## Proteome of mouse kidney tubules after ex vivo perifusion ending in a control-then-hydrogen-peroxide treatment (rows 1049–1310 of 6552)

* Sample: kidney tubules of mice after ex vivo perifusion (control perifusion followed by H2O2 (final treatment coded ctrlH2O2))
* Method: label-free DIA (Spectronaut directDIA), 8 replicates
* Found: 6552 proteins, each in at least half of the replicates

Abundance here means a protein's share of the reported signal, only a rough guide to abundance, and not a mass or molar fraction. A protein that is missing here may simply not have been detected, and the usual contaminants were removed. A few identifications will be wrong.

| rank | gene | accession | amount (ppm) | found in |
| --- | --- | --- | --- | --- |
| 1049 | Vapb | Q9QY76 | 120 | 8/8 |
| 1050 | Vamp8 | O70404 | 120 | 8/8 |
| 1051 | Atp8b4 | A2ANX3 | 120 | 6/8 |
| 1052 | Rad23b | P54728 | 120 | 8/8 |
| 1053 | Pcyt1a | P49586 | 120 | 8/8 |
| 1054 | Hp1bp3 | Q3TEA8 | 120 | 8/8 |
| 1055 | Lgals1 | P16045 | 120 | 8/8 |
| 1056 | Hscb | Q8K3A0 | 120 | 8/8 |
| 1057 | Cox20 | Q9D7J4 | 120 | 8/8 |
| 1058 | Iqgap1 | Q9JKF1 | 120 | 8/8 |
| 1059 | Lman1 | Q9D0F3 | 110 | 8/8 |
| 1060 | Pakap | O54931 | 110 | 8/8 |
| 1061 | Ywhah | P68510 | 110 | 8/8 |
| 1062 | Rtn4 | Q99P72 | 110 | 8/8 |
| 1063 | Tmem19 | Q91W52 | 110 | 8/8 |
| 1064 | Gga1 | Q8R0H9 | 110 | 8/8 |
| 1065 | Lpcat3 | Q91V01 | 110 | 8/8 |
| 1066 | Ttc38 | A3KMP2 | 110 | 8/8 |
| 1067 | Fkbp8 | O35465 | 110 | 8/8 |
| 1068 | Mrpl28 | Q9D1B9 | 110 | 8/8 |
| 1069 | Mrps28 | Q9CY16 | 110 | 8/8 |
| 1070 | Elob | P62869 | 110 | 8/8 |
| 1071 | Acot12 | Q9DBK0 | 110 | 8/8 |
| 1072 | Coq7 | P97478 | 110 | 8/8 |
| 1073 | Hnrnpf | Q9Z2X1 | 110 | 8/8 |
| 1074 | Ddx3x | Q62167 | 110 | 8/8 |
| 1075 | Fermt2 | Q8CIB5 | 110 | 8/8 |
| 1076 | Stoml2 | Q99JB2 | 110 | 8/8 |
| 1077 | Psma3 | O70435 | 110 | 8/8 |
| 1078 | Mtnd5 | P03921 | 110 | 8/8 |
| 1079 | Pnp | P23492 | 110 | 8/8 |
| 1080 | Adam10 | O35598 | 110 | 8/8 |
| 1081 | Vnn1 | Q9Z0K8 | 110 | 8/8 |
| 1082 | Pmpca | Q9DC61 | 110 | 8/8 |
| 1083 | Gnaq | P21279 | 110 | 8/8 |
| 1084 | Psmd6 | Q99JI4 | 110 | 8/8 |
| 1085 | Romo1 | P60603 | 110 | 8/8 |
| 1086 | Atp6v1c2 | Q99L60 | 110 | 8/8 |
| 1087 | Alad | P10518 | 110 | 8/8 |
| 1088 | Rala | P63321 | 110 | 8/8 |
| 1089 | Dnm2 | P39054 | 110 | 8/8 |
| 1090 | Hacl1 | Q9QXE0 | 110 | 8/8 |
| 1091 | C1qbp | O35658 | 110 | 8/8 |
| 1092 | Nt5c3a | Q9D020 | 110 | 8/8 |
| 1093 | Iah1 | Q9DB29 | 110 | 8/8 |
| 1094 | Mrpl24 | Q9CQ06 | 110 | 8/8 |
| 1095 | Clpx | Q9JHS4 | 110 | 8/8 |
| 1096 | Serhl | Q9EPB5 | 110 | 8/8 |
| 1097 | Msrb2 | Q78J03 | 110 | 8/8 |
| 1098 | Endog | O08600 | 110 | 8/8 |
| 1099 | Skp1 | Q9WTX5 | 110 | 8/8 |
| 1100 | Cyp27a1 | Q9DBG1 | 110 | 8/8 |
| 1101 | Them4 | Q3UUI3 | 110 | 8/8 |
| 1102 | Scin | Q60604 | 110 | 8/8 |
| 1103 | Irgm1 | Q60766 | 110 | 8/8 |
| 1104 | Acot8 | P58137 | 110 | 8/8 |
| 1105 | Hsph1 | Q61699 | 110 | 8/8 |
| 1106 | Armc1 | Q9D7A8 | 110 | 8/8 |
| 1107 | Tinagl1 | Q99JR5 | 110 | 8/8 |
| 1108 | Col4a5 | Q63ZW6 | 110 | 8/8 |
| 1109 | Chmp4b | Q9D8B3 | 110 | 8/8 |
| 1110 | Slc22a6 | Q8VC69 | 110 | 8/8 |
| 1111 | Snx2 | Q9CWK8 | 110 | 8/8 |
| 1112 | Acsm5 | Q8BGA8 | 110 | 8/8 |
| 1113 | Stip1 | Q60864 | 110 | 8/8 |
| 1114 | Glb1 | P23780 | 110 | 8/8 |
| 1115 | Gna11 | P21278 | 110 | 8/8 |
| 1116 | Caprin1 | Q60865 | 110 | 8/8 |
| 1117 | Ndufaf7 | Q9CWG8 | 110 | 8/8 |
| 1118 | Slc37a4 | Q9D1F9 | 110 | 8/8 |
| 1119 | Sars1 | P26638 | 110 | 8/8 |
| 1120 | Retsat | Q64FW2 | 110 | 8/8 |
| 1121 | Psmc6 | P62334 | 110 | 8/8 |
| 1122 | Prpsap2 | Q8R574 | 110 | 8/8 |
| 1123 | Rab6a | P35279 | 110 | 8/8 |
| 1124 | Dmtn | Q9WV69 | 110 | 8/8 |
| 1125 | Sult1c2 | Q9D939 | 110 | 8/8 |
| 1126 | Tmed9 | Q99KF1 | 110 | 8/8 |
| 1127 | Rpl24 | Q8BP67 | 110 | 8/8 |
| 1128 | Eef1d | P57776 | 110 | 8/8 |
| 1129 | Egln1 | Q91YE3 | 110 | 8/8 |
| 1130 | Chchd6 | Q91VN4 | 110 | 8/8 |
| 1131 | Tpm1 | P58771 | 110 | 8/8 |
| 1132 | Amn | Q99JB7 | 110 | 8/8 |
| 1133 | Srp54 | P14576 | 110 | 8/8 |
| 1134 | Rars2 | Q3U186 | 110 | 8/8 |
| 1135 | Rab11fip3 | Q8CHD8 | 110 | 8/8 |
| 1136 | Mtnd4 | P03911 | 110 | 8/8 |
| 1137 | Psma5 | Q9Z2U1 | 110 | 8/8 |
| 1138 | Mrps31 | Q61733 | 100 | 8/8 |
| 1139 | Rrbp1 | Q99PL5 | 100 | 8/8 |
| 1140 | Tspo | P50637 | 100 | 8/8 |
| 1141 | Hspa4 | Q61316 | 100 | 8/8 |
| 1142 | Ptpn6 | P29351 | 100 | 8/8 |
| 1143 | Arcn1 | Q5XJY5 | 100 | 8/8 |
| 1144 | Pa2g4 | P50580 | 100 | 8/8 |
| 1145 | Anxa5 | P48036 | 100 | 8/8 |
| 1146 | Adhfe1 | Q8R0N6 | 100 | 8/8 |
| 1147 | Dctn1 | O08788 | 100 | 8/8 |
| 1148 | Dnpep | Q9Z2W0 | 100 | 8/8 |
| 1149 | Rars1 | Q9D0I9 | 100 | 8/8 |
| 1150 | Slc25a16 | Q8C0K5 | 100 | 8/8 |
| 1151 | Erh | P84089 | 100 | 8/8 |
| 1152 | Tmx1 | Q8VBT0 | 100 | 8/8 |
| 1153 | Apoa1 | Q00623 | 100 | 8/8 |
| 1154 | Tubb2a | Q7TMM9 | 100 | 8/8 |
| 1155 | Hacd3 | Q8K2C9 | 100 | 8/8 |
| 1156 | Capn2 | O08529 | 100 | 8/8 |
| 1157 | Pbld2 | Q9CXN7 | 100 | 8/8 |
| 1158 | Prxl2a | Q9CYH2 | 100 | 8/8 |
| 1159 | Pnpt1 | Q8K1R3 | 100 | 8/8 |
| 1160 | Ddb1 | Q3U1J4 | 100 | 8/8 |
| 1161 | Tmod3 | Q9JHJ0 | 100 | 8/8 |
| 1162 | Lin7a | Q8JZS0 | 100 | 8/8 |
| 1163 | Ccdc25 | Q78PG9 | 100 | 8/8 |
| 1164 | Stt3b | Q3TDQ1 | 100 | 8/8 |
| 1165 | Hm13 | Q9D8V0 | 100 | 8/8 |
| 1166 | Zbtb8os | Q505B7 | 100 | 8/8 |
| 1167 | Anp32a | O35381 | 100 | 8/8 |
| 1168 | Pdk3 | Q922H2 | 100 | 8/8 |
| 1169 | Khsrp | Q3U0V1 | 100 | 8/8 |
| 1170 | Chp1 | P61022 | 100 | 8/8 |
| 1171 | Mtfp1 | Q9CRB8 | 100 | 8/8 |
| 1172 | Rras | P10833 | 100 | 8/8 |
| 1173 | Tbca | P48428 | 100 | 8/8 |
| 1174 | Nceh1 | Q8BLF1 | 100 | 8/8 |
| 1175 | Sdhc | Q9CZB0 | 100 | 8/8 |
| 1176 | Ndufaf3 | Q9JKL4 | 100 | 8/8 |
| 1177 | Snrpd2 | P62317 | 99 | 8/8 |
| 1178 | Slc25a23 | Q6GQS1 | 99 | 8/8 |
| 1179 | Hnrnpa1 | P49312 | 99 | 8/8 |
| 1180 | Slc17a3 | G3UWD9 | 99 | 8/8 |
| 1181 | Hspa12a | Q8K0U4 | 99 | 8/8 |
| 1182 | Snap23 | O09044 | 98 | 8/8 |
| 1183 | Npepps | Q11011 | 98 | 8/8 |
| 1184 | Spcs3 | Q6ZWQ7 | 98 | 8/8 |
| 1185 | Srrt | Q99MR6 | 98 | 8/8 |
| 1186 | Fbl | P35550 | 98 | 8/8 |
| 1187 | Vapa | Q9WV55 | 97 | 8/8 |
| 1188 | Rpl32 | P62911 | 97 | 8/8 |
| 1189 | Arpc1b | Q9WV32 | 97 | 8/8 |
| 1190 | Dpysl2 | O08553 | 97 | 8/8 |
| 1191 | Tmpo | Q61033 | 97 | 8/8 |
| 1192 | Iqgap2 | Q3UQ44 | 97 | 8/8 |
| 1193 | Ahsa1 | Q8BK64 | 97 | 8/8 |
| 1194 | Tmem109 | Q3UBX0 | 97 | 8/8 |
| 1195 | Ndufab1 | Q9CR21 | 96 | 8/8 |
| 1196 | Cpne3 | Q8BT60 | 96 | 8/8 |
| 1197 | Psme1 | P97371 | 96 | 8/8 |
| 1198 | Eprs1 | Q8CGC7 | 96 | 8/8 |
| 1199 | Arf5 | P84084 | 96 | 8/8 |
| 1200 | Lipa | Q9Z0M5 | 96 | 8/8 |
| 1201 | Sepsecs | Q6P6M7 | 96 | 8/8 |
| 1202 | Lta4h | P24527 | 96 | 8/8 |
| 1203 | Ttn | A2ASS6 | 96 | 8/8 |
| 1204 | Col4a4 | Q9QZR9 | 96 | 8/8 |
| 1205 | Sec31a | Q3UPL0 | 95 | 8/8 |
| 1206 | Srsf1 | Q6PDM2 | 95 | 8/8 |
| 1207 | Slc22a12 | Q8CFZ5 | 95 | 8/8 |
| 1208 | Mrpl10 | Q3TBW2 | 95 | 8/8 |
| 1209 | Lrba | Q9ESE1 | 95 | 8/8 |
| 1210 | Tmt1b | Q9DD20 | 95 | 8/8 |
| 1211 | Cnpy2 | Q9QXT0 | 95 | 8/8 |
| 1212 | Vps29 | Q9QZ88 | 95 | 8/8 |
| 1213 | Mrps26 | Q80ZS3 | 95 | 8/8 |
| 1214 | Gstm1 | P10649 | 95 | 8/8 |
| 1215 | Dnajc13 | D4AFX7 | 95 | 8/8 |
| 1216 | Klk1 | P15947 | 94 | 8/8 |
| 1217 | Copg1 | Q9QZE5 | 94 | 8/8 |
| 1218 | Cpq | Q9WVJ3 | 94 | 8/8 |
| 1219 | Lima1 | Q9ERG0 | 94 | 8/8 |
| 1220 | Snx3 | O70492 | 94 | 8/8 |
| 1221 | Usp5 | P56399 | 94 | 8/8 |
| 1222 | Pam16 | Q9CQV1 | 94 | 8/8 |
| 1223 | Col1a2 | Q01149 | 94 | 8/8 |
| 1224 | Ranbp1 | P34022 | 94 | 8/8 |
| 1225 | Hars1 | Q61035 | 94 | 8/8 |
| 1226 | Map2k2 | Q63932 | 94 | 8/8 |
| 1227 | Kif5b | Q61768 | 94 | 8/8 |
| 1228 | Uso1 | Q9Z1Z0 | 94 | 8/8 |
| 1229 | Eif4g2 | Q62448 | 94 | 8/8 |
| 1230 | Arf6 | P62331 | 93 | 8/8 |
| 1231 | Ak1 | Q9R0Y5 | 93 | 8/8 |
| 1232 | Pafah1b1 | P63005 | 93 | 8/8 |
| 1233 | Slc26a1 | P58735 | 93 | 8/8 |
| 1234 | Ggct | Q9D7X8 | 93 | 8/8 |
| 1235 | Cd9 | P40240 | 93 | 8/8 |
| 1236 | Dnajc3 | Q91YW3 | 93 | 8/8 |
| 1237 | Pi4ka | E9Q3L2 | 93 | 8/8 |
| 1238 | Rpl5 | P47962 | 93 | 8/8 |
| 1239 | Ugt3a1 | Q3UP75 | 93 | 8/8 |
| 1240 | Ufm1 | P61961 | 92 | 8/8 |
| 1241 | Csrp2 | P97314 | 92 | 8/8 |
| 1242 | Hexb | P20060 | 92 | 8/8 |
| 1243 | Slc16a10 | Q3U9N9 | 92 | 8/8 |
| 1244 | Cops3 | O88543 | 92 | 8/8 |
| 1245 | Timm10 | P62073 | 92 | 8/8 |
| 1246 | Mien1 | Q9CQ86 | 91 | 8/8 |
| 1247 | Tmem256 | Q5F285 | 91 | 8/8 |
| 1248 | F11r | O88792 | 91 | 8/8 |
| 1249 | Neu1 | O35657 | 91 | 8/8 |
| 1250 | Ssr1 | Q9CY50 | 91 | 7/8 |
| 1251 | Mrpl43 | Q99N89 | 91 | 8/8 |
| 1252 | Ca4 | Q64444 | 91 | 8/8 |
| 1253 | Eif3l | Q8QZY1 | 90 | 8/8 |
| 1254 | Hmgcs2 | P54869 | 90 | 8/8 |
| 1255 | Mrpl45 | Q9D0Q7 | 90 | 8/8 |
| 1256 | Nars1 | Q8BP47 | 90 | 8/8 |
| 1257 | Tmem160 | Q9D938 | 90 | 8/8 |
| 1258 | Galns | Q571E4 | 90 | 8/8 |
| 1259 | Septin9 | Q80UG5 | 90 | 8/8 |
| 1260 | Mme | Q61391 | 89 | 8/8 |
| 1261 | Kgd4 | Q9CQX8 | 89 | 8/8 |
| 1262 | Pdk1 | Q8BFP9 | 89 | 8/8 |
| 1263 | Mrpl3 | Q99N95 | 89 | 8/8 |
| 1264 | Dnase1 | P49183 | 89 | 8/8 |
| 1265 | Gdi2 | Q61598 | 89 | 8/8 |
| 1266 | Ssb | P32067 | 89 | 8/8 |
| 1267 | Eif4a3 | Q91VC3 | 89 | 8/8 |
| 1268 | Rnh1 | Q91VI7 | 89 | 8/8 |
| 1269 | Rufy1 | Q8BIJ7 | 89 | 8/8 |
| 1270 | Cse1l | Q9ERK4 | 88 | 8/8 |
| 1271 | Ndufa11 | Q9D8B4 | 88 | 7/8 |
| 1272 | Hmgcs1 | Q8JZK9 | 88 | 8/8 |
| 1273 | Cyp51a1 | Q8K0C4 | 88 | 8/8 |
| 1274 | Ppp6c | Q9CQR6 | 88 | 8/8 |
| 1275 | Cox7a2l | Q61387 | 88 | 8/8 |
| 1276 | Mogs | Q80UM7 | 88 | 8/8 |
| 1277 | Pex10 | B1AUE5 | 87 | 8/8 |
| 1278 | Tdrkh | Q80VL1 | 87 | 7/8 |
| 1279 | Tpd52 | Q62393 | 87 | 8/8 |
| 1280 | Upf1 | Q9EPU0 | 87 | 8/8 |
| 1281 | Slc44a4 | Q91VA1 | 87 | 8/8 |
| 1282 | Rbm14 | Q8C2Q3 | 87 | 8/8 |
| 1283 | Pcbd2 | Q9CZL5 | 86 | 8/8 |
| 1284 | Pals2 | Q9JLB0 | 86 | 8/8 |
| 1285 | Sephs1 | Q8BH69 | 86 | 8/8 |
| 1286 | Qars1 | Q8BML9 | 86 | 8/8 |
| 1287 | Cops6 | O88545 | 86 | 7/8 |
| 1288 | Mrps30 | Q9D0G0 | 86 | 8/8 |
| 1289 | Lmo7 | A0AAQ4VMW3 | 86 | 8/8 |
| 1290 | Dnajb11 | Q99KV1 | 86 | 8/8 |
| 1291 | Dhx29 | Q6PGC1 | 86 | 8/8 |
| 1292 | Mecp2 | Q9Z2D6 | 85 | 8/8 |
| 1293 | Gnb1 | P62874 | 85 | 8/8 |
| 1294 | Ppa1 | Q9D819 | 85 | 8/8 |
| 1295 | Sfxn3 | Q91V61 | 85 | 8/8 |
| 1296 | Ndufb7 | Q9CR61 | 85 | 8/8 |
| 1297 | Rhot2 | Q8JZN7 | 85 | 8/8 |
| 1298 | Plekha7 | Q3UIL6 | 85 | 8/8 |
| 1299 | Lrrc59 | Q922Q8 | 85 | 8/8 |
| 1300 | Tsfm | Q9CZR8 | 85 | 8/8 |
| 1301 | Ethe1 | Q9DCM0 | 84 | 8/8 |
| 1302 | Aif1l | Q9EQX4 | 84 | 8/8 |
| 1303 | Nfu1 | Q9QZ23 | 84 | 8/8 |
| 1304 | Matr3 | Q8K310 | 84 | 8/8 |
| 1305 | Tspan8 | Q8R3G9 | 84 | 8/8 |
| 1306 | Snx5 | Q9D8U8 | 84 | 8/8 |
| 1307 | Echdc1 | Q9D9V3 | 84 | 8/8 |
| 1308 | Adss2 | P46664 | 84 | 8/8 |
| 1309 | Tars2 | Q3UQ84 | 84 | 8/8 |
| 1310 | Mat2b | Q99LB6 | 84 | 8/8 |